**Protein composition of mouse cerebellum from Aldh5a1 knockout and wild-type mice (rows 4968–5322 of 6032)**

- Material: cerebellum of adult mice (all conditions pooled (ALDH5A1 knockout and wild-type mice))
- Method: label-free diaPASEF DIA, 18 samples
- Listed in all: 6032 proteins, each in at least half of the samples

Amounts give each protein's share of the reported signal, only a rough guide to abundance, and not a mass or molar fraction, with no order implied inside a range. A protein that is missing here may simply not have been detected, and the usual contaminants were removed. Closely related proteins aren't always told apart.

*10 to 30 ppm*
- 2310061I04Rik, RIKEN cDNA 2310061I04 gene
- 5031439G07Rik, RIKEN cDNA 5031439G07 gene
- Abcb10, ATP-binding cassette sub-family B member 10, mitochondrial
- Abcb6, ATP-binding cassette sub-family B member 6
- Acad12, Acyl-Coenzyme A dehydrogenase family, member 12
- Acbd6, Acyl-CoA-binding domain-containing protein 6
- Adck1, AarF domain-containing protein kinase 1
- Adcy6, Adenylate cyclase type 6
- Afg1l, AFG1-like ATPase
- Ahsa2, Activator of 90 kDa heat shock protein ATPase homolog 2
- Aifm3, Apoptosis-inducing factor 3
- Ajap1, Adherens junction-associated protein 1
- Akap5, A-kinase anchor protein 5
- Aktip, AKT-interacting protein
- Aldh1a2, Retinal dehydrogenase 2
- Alkbh7, Alpha-ketoglutarate-dependent dioxygenase alkB homolog 7, mitochondrial
- Ankrd17, Ankyrin repeat domain-containing protein 17
- Ankrd28, Serine/threonine-protein phosphatase 6 regulatory ankyrin repeat subunit A
- Ankrd40, Ankyrin repeat domain-containing protein 40
- Ankrd44, Serine/threonine-protein phosphatase 6 regulatory ankyrin repeat subunit B
- Anks1a, Ankyrin repeat and SAM domain-containing protein 1A
- Arhgap39, Rho GTPase-activating protein 39
- Armcx2, Armadillo repeat-containing X-linked protein 2
- Asphd1, Aspartate beta-hydroxylase domain-containing protein 1
- Atg2a, Autophagy-related protein 2 homolog A
- Atl3, Atlastin-3
- Atp8a2, Phospholipid-transporting ATPase IB
- Atpaf2, ATP synthase mitochondrial F1 complex assembly factor 2
- Aup1, Lipid droplet-regulating VLDL assembly factor AUP1
- Bfar, Bifunctional apoptosis regulator
- Bmpr2, Bone morphogenetic protein receptor type-2
- Bod1, Biorientation of chromosomes in cell division protein 1
- Borcs5, BLOC-1-related complex subunit 5
- Borcs6, BLOC-1-related complex subunit 6
- C2cd5, C2 domain-containing protein 5
- Cacnb1, Voltage-dependent L-type calcium channel subunit beta-1
- Cacng7, Voltage-dependent calcium channel gamma-7 subunit
- Calcoco1, Calcium-binding and coiled-coil domain-containing protein 1
- Cast, Calpastatin
- Cav2, Caveolin-2
- Cbfb, Core-binding factor subunit beta
- Ccdc177, Coiled-coil domain-containing protein 177
- Ccdc91, Coiled-coil domain-containing protein 91
- Ccnt1, Cyclin-T1
- Cdh11, Cadherin-11
- Cdh4, Cadherin-4
- Cdh5, Cadherin-5
- Cdk14, Cyclin-dependent kinase 14
- Cdk17, Cyclin-dependent kinase 17
- Cdkn2c, Cyclin-dependent kinase 4 inhibitor C
- Cfh, Complement factor H
- Clasrp, CLK4-associating serine/arginine rich protein
- Clcn4, H(+)/Cl(-) exchange transporter 4
- Cmc2, COX assembly mitochondrial protein 2 homolog
- Cnnm3, Metal transporter CNNM3
- Cnnm4, Metal transporter CNNM4
- Cnot11, CCR4-NOT transcription complex subunit 11
- Cntnap5a, Contactin-associated protein like 5-1
- Cog3, Conserved oligomeric Golgi complex subunit 3
- Col6a3, Collagen, type VI, alpha 3
- Commd9, COMM domain-containing protein 9
- Coprs, Coordinator of PRMT5 and differentiation stimulator
- Coq7, NADPH-dependent 3-demethoxyubiquinone 3-hydroxylase, mitochondrial
- Cracd, Capping protein-inhibiting regulator of actin dynamics
- Csnk1g3, Casein kinase I isoform gamma-3
- Ctif, CBP80/20-dependent translation initiation factor
- Ctps2, CTP synthase 2
- Cutc, Copper homeostasis protein cutC homolog
- Cxxc1, CXXC-type zinc finger protein 1
- Cyb5r1, NADH-cytochrome b5 reductase 1
- Cyth1, Cytohesin-1
- Cyth3, Cytohesin-3
- Daglb, Diacylglycerol lipase-beta
- Dcaf8, DDB1- and CUL4-associated factor 8
- Ddx50, ATP-dependent RNA helicase DDX50
- Dennd1a, DENN domain-containing protein 1A
- Dgkq, Diacylglycerol kinase theta
- Dglucy, D-glutamate cyclase, mitochondrial
- Dhx16, Pre-mRNA-splicing factor ATP-dependent RNA helicase DHX16
- Dhx57, Putative ATP-dependent RNA helicase DHX57
- Dido1, Death-inducer obliterator 1
- Dnajc13, DnaJ heat shock protein family (Hsp40) member C13
- Dnajc17, DnaJ homolog subfamily C member 17
- Doc2a, Double C2-like domain-containing protein alpha
- Dock11, Dedicator of cytokinesis protein 11
- Dph7, Diphthine methyltransferase
- Dpy19l3, Protein C-mannosyl-transferase DPY19L3
- Dynlt3, Dynein light chain Tctex-type 3
- Ebag9, Receptor-binding cancer antigen expressed on SiSo cells
- Ece1, Endothelin-converting enzyme 1
- Ednrb, Endothelin receptor type B
- Eif4e2, Eukaryotic translation initiation factor 4E type 2
- Engase, Cytosolic endo-beta-N-acetylglucosaminidase
- Erlin1, Erlin-1
- Ero1a, ERO1-like protein alpha
- Exoc5, Exocyst complex component 5
- Exoc6, Exocyst complex component
- Exosc3, Exosome complex component RRP40
- Faim, Fas apoptotic inhibitory molecule 1
- Fam120b, Constitutive coactivator of peroxisome proliferator-activated receptor gamma
- Fam171a1, Family with sequence similarity 171, member A1
- Fam184a, Family with sequence similarity 184, member A
- Fam8a1, Family with sequence similarity 8, member A1
- Fastkd2, FAST kinase domain-containing protein 2, mitochondrial
- Fdx1, Adrenodoxin, mitochondrial
- Ferry3, FERRY endosomal RAB5 effector complex subunit 3
- Fgfr1op2, FGFR1 oncogene partner 2 homolog
- Fhip1b, FHF complex subunit HOOK-interacting protein 1B
- Fkbp5, Peptidyl-prolyl cis-trans isomerase FKBP5
- Fnbp4, Formin-binding protein 4
- Foxred1, FAD-dependent oxidoreductase domain-containing protein 1
- Frmd4a, FERM domain-containing protein 4A
- Frmd5, FERM domain-containing protein 5
- Gabarapl1, Gamma-aminobutyric acid receptor-associated protein-like 1
- Gabpa, GA-binding protein alpha chain
- Galk2, N-acetylgalactosamine kinase
- Galnt17, Polypeptide N-acetylgalactosaminyltransferase 17
- Gatb, Glutamyl-tRNA(Gln) amidotransferase subunit B, mitochondrial
- Gdpgp1, GDP-D-glucose phosphorylase 1
- Gemin5, Gem-associated protein 5
- Gfm2, Ribosome-releasing factor 2, mitochondrial
- Gfra1, GDNF family receptor alpha-1
- Gid8, Glucose-induced degradation protein 8 homolog
- Gldc, Glycine dehydrogenase (decarboxylating), mitochondrial
- Glmn, Glomulin
- Glra2, Glycine receptor subunit alpha-2
- Gm29609, General transcription factor 3C polypeptide 2
- Gnal, Guanine nucleotide-binding protein G(olf) subunit alpha
- Gne, Bifunctional UDP-N-acetylglucosamine 2-epimerase/N-acetylmannosamine kinase
- Gnpat, Dihydroxyacetone phosphate acyltransferase
- Gpkow, G-patch domain and KOW motifs-containing protein
- Gramd4, GRAM domain-containing protein 4
- Grik3, Glutamate receptor ionotropic, kainate 3
- Gskip, GSK3B-interacting protein
- Gusb, Beta-glucuronidase
- Heatr3, HEAT repeat-containing protein 3
- Hecw2, E3 ubiquitin-protein ligase HECW2
- Hemk2, Methyltransferase HEMK2
- Herc1, HECT-type E3 ubiquitin transferase
- Hgsnat, Heparan-alpha-glucosaminide N-acetyltransferase
- Hnmt, Histamine N-methyltransferase
- Hrg, Histidine-rich glycoprotein
- Ids, Iduronate 2-sulfatase
- Inf2, Inverted formin-2
- Inpp4b, phosphatidylinositol-3,4-bisphosphate 4-phosphatase
- Irs2, Insulin receptor substrate 2
- Jakmip2, Janus kinase and microtubule interacting protein 2
- Kcmf1, E3 ubiquitin-protein ligase KCMF1
- Kcnb2, Potassium voltage-gated channel subfamily B member 2
- Kcnj6, G protein-activated inward rectifier potassium channel 2
- Kcnma1, Calcium-activated potassium channel subunit alpha-1
- Khdc4, KH homology domain-containing protein 4
- Kiaa1549, UPF0606 protein KIAA1549
- Kif21b, Kinesin-like protein KIF21B
- Klhl11, Kelch-like protein 11
- Krt18, Keratin, type I cytoskeletal 18
- Lama4, Laminin subunit alpha-4
- Ldhd, Probable D-lactate dehydrogenase, mitochondrial
- Lgals3, Galectin-3
- Lias, Lipoyl synthase, mitochondrial
- Lmbrd1, Lysosomal cobalamin transport escort protein LMBD1
- Lrch1, Leucine-rich repeat and calponin homology domain-containing protein 1
- Lrp8, Low-density lipoprotein receptor-related protein 8
- Map3k10, Mitogen-activated protein kinase kinase kinase 10
- Map4k3, Mitogen-activated protein kinase kinase kinase kinase 3
- Map4k5, Mitogen-activated protein kinase kinase kinase kinase 5
- Map9, Microtubule-associated protein 9
- Mapk9, Mitogen-activated protein kinase 9
- Mbd3, Methyl-CpG-binding domain protein 3
- Mcf2l, Guanine nucleotide exchange factor DBS
- Med24, Mediator of RNA polymerase II transcription subunit 24
- Mef2c, Myocyte-specific enhancer factor 2C
- Meis2, Homeobox protein Meis2
- Mettl3, N(6)-adenosine-methyltransferase catalytic subunit METTL3
- Mgrn1, E3 ubiquitin-protein ligase MGRN1
- Mia2, Melanoma inhibitory activity protein 2
- Mif4gd, MIF4G domain-containing protein
- Minpp1, Multiple inositol polyphosphate phosphatase 1
- Mlc1, Membrane protein MLC1
- Mon1b, Vacuolar fusion protein MON1 homolog B
- Mospd2, Motile sperm domain-containing protein 2
- Mrpl14, Large ribosomal subunit protein uL14m
- Mrpl30, Large ribosomal subunit protein uL30m
- Mrpl38, Large ribosomal subunit protein mL38
- Mrps26, Small ribosomal subunit protein mS26
- Mrps30, Large ribosomal subunit protein mL65
- Mrtfb, Myocardin-related transcription factor B
- Msl1, Male-specific lethal 1 homolog
- Mtmr6, Phosphatidylinositol-3,5-bisphosphate 3-phosphatase MTMR6
- Mvp, Major vault protein
- Mylk, Myosin light chain kinase, smooth muscle
- Myof, Myoferlin
- Naa38, N-alpha-acetyltransferase 38, NatC auxiliary subunit
- Nbas, Neuroblastoma amplified sequence
- Ncoa1, Nuclear receptor coactivator 1
- Ncoa7, Nuclear receptor coactivator 7
- Ndufaf6, NADH dehydrogenase (ubiquinone) complex I, assembly factor 6
- Necab1, N-terminal EF-hand calcium-binding protein 1
- Nek9, Serine/threonine-protein kinase Nek9
- Nelfb, Negative elongation factor B
- Neu1, Sialidase-1
- Ngly1, Peptide-N(4)-(N-acetyl-beta-glucosaminyl)asparagine amidase
- Nlk, Serine/threonine-protein kinase NLK
- Nol9, Polynucleotide 5'-hydroxyl-kinase NOL9
- Nosip, Nitric oxide synthase-interacting protein
- Npdc1, Neural proliferation differentiation and control protein 1
- Npm3, Nucleoplasmin-3
- Nt5m, 5'(3')-deoxyribonucleotidase, mitochondrial
- Nucb2, Nucleobindin-2
- Nup107, Nuclear pore complex protein Nup107
- Ogfod1, Prolyl 3-hydroxylase OGFOD1
- Ormdl3, ORM1-like protein 3
- Osbpl11, Oxysterol-binding protein-related protein 11
- Otud7b, OTU domain-containing protein 7B
- Pals1, Protein PALS1
- Pam, Peptidyl-glycine alpha-amidating monooxygenase
- Pan2, PAN2-PAN3 deadenylation complex catalytic subunit Pan2
- Paxbp1, PAX3- and PAX7-binding protein 1
- Pcdh17, Protocadherin 17
- Pcmtd1, Protein-L-isoaspartate O-methyltransferase domain-containing protein 1
- Pcsk2, Neuroendocrine convertase 2
- Pde2a, Phosphodiesterase
- Pdp1, [Pyruvate dehydrogenase [acetyl-transferring]]-phosphatase 1, mitochondrial
- Pds5a, Sister chromatid cohesion protein PDS5 homolog A
- Pdzd8, PDZ domain-containing protein 8
- Phactr4, Phosphatase and actin regulator 4
- Phip, PH-interacting protein
- Phkg2, Phosphorylase b kinase gamma catalytic chain, liver/testis isoform
- Phyh, Phytanoyl-CoA dioxygenase, peroxisomal
- Phykpl, 5-phosphohydroxy-L-lysine phospho-lyase
- Pigu, GPI-anchor transamidase component PIGU
- Pla2g6, 85/88 kDa calcium-independent phospholipase A2
- Plcd3, 1-phosphatidylinositol 4,5-bisphosphate phosphodiesterase delta-3
- Plekha5, Pleckstrin homology domain containing, family A member 5
- Plpp1, Phospholipid phosphatase 1
- Plxdc2, Plexin domain-containing protein 2
- Plxnd1, Plexin-D1
- Pnck, Calcium/calmodulin-dependent protein kinase type 1B
- Pold2, DNA polymerase delta subunit 2
- Polr1c, DNA-directed RNA polymerases I and III subunit RPAC1
- Ppfibp1, Liprin-beta-1
- Ppp1r18, Phostensin
- Ppp1r37, Protein phosphatase 1 regulatory subunit 37
- Ppp6r1, Serine/threonine-protein phosphatase 6 regulatory subunit 1
- Ppwd1, Peptidylprolyl isomerase domain and WD repeat-containing protein 1
- Prkab2, 5'-AMP-activated protein kinase subunit beta-2
- Prmt7, Protein arginine N-methyltransferase 7
- Prom1, Prominin-1
- Prr36, Proline rich 36
- Ptdss2, Phosphatidylserine synthase 2
- Pter, N-acetyltaurine hydrolase
- Ptk7, Inactive tyrosine-protein kinase 7
- Ptpn12, Tyrosine-protein phosphatase non-receptor type 12
- Ptpn4, Tyrosine-protein phosphatase non-receptor type 4
- Pus1, Pseudouridylate synthase 1 homolog
- Pxn, Paxillin
- Q6PIU9, Uncharacterized protein FLJ45252 homolog
- Rab3b, Ras-related protein Rab-3B
- Ranbp10, Ran-binding protein 10
- Rapgef1, CRK SH3-binding GNRP
- Raver1, Ribonucleoprotein PTB-binding 1
- Rcor3, REST corepressor 3
- Reln, Reelin
- Rexo2, Oligoribonuclease, mitochondrial
- Rims2, Regulating synaptic membrane exocytosis 2
- Ring1, E3 ubiquitin-protein ligase RING1
- Ripor1, Rho family-interacting cell polarization regulator 1
- Rit2, GTP-binding protein Rit2
- Rnaseh2c, Ribonuclease H2 subunit C
- Rnf115, E3 ubiquitin-protein ligase RNF115
- Rnf40, E3 ubiquitin-protein ligase BRE1B
- Rngtt, mRNA-capping enzyme
- Robo1, Roundabout homolog 1
- Rpap3, RNA polymerase II-associated protein 3
- Rps6kb2, Ribosomal protein S6 kinase beta-2
- Rtf1, RNA polymerase-associated protein RTF1 homolog
- Rtn4r, Reticulon-4 receptor
- S100a11, Protein S100-A11
- Sap130, Histone deacetylase complex subunit SAP130
- Scd2, Stearoyl-CoA desaturase 2
- Scly, Selenocysteine lyase
- Selenoi, Ethanolaminephosphotransferase 1
- Sema6d, Semaphorin-6D
- Setd1a, Histone-lysine N-methyltransferase SETD1A
- Shpk, Sedoheptulokinase
- Skic3, Superkiller complex protein 3
- Slc13a3, Na(+)/dicarboxylate cotransporter 3
- Slc25a42, Mitochondrial coenzyme A transporter SLC25A42
- Slc43a2, Large neutral amino acids transporter small subunit 4
- Slc6a4, Sodium-dependent serotonin transporter
- Slc7a8, Large neutral amino acids transporter small subunit 2
- Smarca4, SWI/SNF related, matrix associated, actin dependent regulator of chromatin, subfamily a, member 4
- Smarcal1, SWI/SNF-related matrix-associated actin-dependent regulator of chromatin subfamily A-like protein 1
- Spats2l, SPATS2-like protein
- Sppl2b, Signal peptide peptidase-like 2B
- Sptlc2, Serine palmitoyltransferase 2
- Ss18l1, Calcium-responsive transactivator
- Stat5b, Signal transducer and activator of transcription 5B
- Stau1, Double-stranded RNA-binding protein Staufen homolog 1
- Stau2, Double-stranded RNA-binding protein Staufen homolog 2
- Stim2, Stromal interaction molecule 2
- Stom, Stomatin
- Stx5, Syntaxin-5
- Supt5h, Transcription elongation factor SPT5
- Surf1, Surfeit locus protein 1
- Susd2, Sushi domain-containing protein 2
- Svil, Supervillin
- Syt13, Synaptotagmin-13
- Tacc2, Transforming, acidic coiled-coil containing protein 2
- Tbck, TBC domain-containing protein kinase-like protein
- Tcof1, Treacle protein
- Tgfbrap1, Transforming growth factor-beta receptor-associated protein 1
- Tgoln1, Trans-Golgi network integral membrane protein 1
- Thbs1, Thrombospondin-1
- Timm21, Mitochondrial import inner membrane translocase subunit Tim21
- Tmcc3, Transmembrane and coiled-coil domain protein 3
- Tmed8, Protein TMED8
- Tmppe, Transmembrane protein with metallophosphoesterase domain
- Tnip1, TNFAIP3-interacting protein 1
- Tomm40l, Mitochondrial import receptor subunit TOM40B
- Tp53bp2, Apoptosis-stimulating of p53 protein 2
- Tradd, Tumor necrosis factor receptor type 1-associated DEATH domain protein
- Tram1, Translocating chain-associated membrane protein 1
- Trappc2l, Trafficking protein particle complex subunit 2-like protein
- Trip12, E3 ubiquitin-protein ligase TRIP12
- Trmt2a, tRNA (uracil-5-)-methyltransferase homolog A
- Trmt5, tRNA (guanine(37)-N(1))-methyltransferase
- Trmt6, tRNA (adenine(58)-N(1))-methyltransferase non-catalytic subunit TRM6
- Trmu, Mitochondrial tRNA-specific 2-thiouridylase 1
- Ttbk1, Tau-tubulin kinase 1
- Tub, Tubby protein
- Tubgcp2, Gamma-tubulin complex component 2
- Tubgcp3, Gamma-tubulin complex component 3
- Tut7, Terminal uridylyltransferase 7
- Ube3c, Ubiquitin-protein ligase E3C
- Ubxn2b, UBX domain-containing protein 2B
- Usp12, Ubiquitin carboxyl-terminal hydrolase 12
- Usp20, Ubiquitin carboxyl-terminal hydrolase 20
- Usp31, ubiquitinyl hydrolase 1
- Vamp8, Vesicle-associated membrane protein 8
- Vav3, Guanine nucleotide exchange factor VAV3
- Vps13a, Intermembrane lipid transfer protein VPS13A
- Vps26c, Vacuolar protein sorting-associated protein 26C
- Wac, WW domain-containing adapter protein with coiled-coil
- Wipf3, WAS/WASL-interacting protein family member 3
- Xkr4, XK-related protein 4
- Xpot, Exportin-T
- Xpr1, Solute carrier family 53 member 1
- Xrn1, 5'-3' exoribonuclease 1
- Zc3h15, Zinc finger CCCH domain-containing protein 15
- Zc3hc1, Zinc finger C3HC-type protein 1
- Zfp871, Zinc finger protein 871
- Znf143, Zinc finger protein 143
- Znf280c, Zinc finger protein 280C
- Zzef1, Zinc finger, ZZ-type with EF hand domain 1